== Rattus norvegicus Zbtb16 (Promyelocytic leukemia zinc finger protein) [Q5S3S9] ==

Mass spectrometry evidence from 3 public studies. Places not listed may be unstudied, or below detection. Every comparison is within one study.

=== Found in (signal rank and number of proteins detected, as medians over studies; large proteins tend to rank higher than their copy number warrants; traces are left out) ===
hippocampus | rank 4900 of 8900 (2 studies, 4300 to 5500)

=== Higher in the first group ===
3 h after oleic acid vs before treatment — lung tissue of rats — 2.1x (n=3)
6 h after oleic acid vs before treatment — lung tissue of rats — 2.4x (n=3)